== Chlorocebus sabaeus NADH dehydrogenase [ubiquinone] 1 alpha subcomplex subunit 8 (NDUFA8) ==

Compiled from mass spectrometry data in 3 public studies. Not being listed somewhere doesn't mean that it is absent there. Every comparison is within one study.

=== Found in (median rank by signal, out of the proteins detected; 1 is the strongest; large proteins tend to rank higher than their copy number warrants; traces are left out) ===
COS-7 cells  #1600 of 7900 (1 study)
Vero E6 cells (Chlorocebus sabaeus with Severe acute respiratory syndrome coronavirus 2)  #2300 of 5300 (2 studies, 1600 to 3000)
Vero E6 cells  #2700 of 6100 (1 study)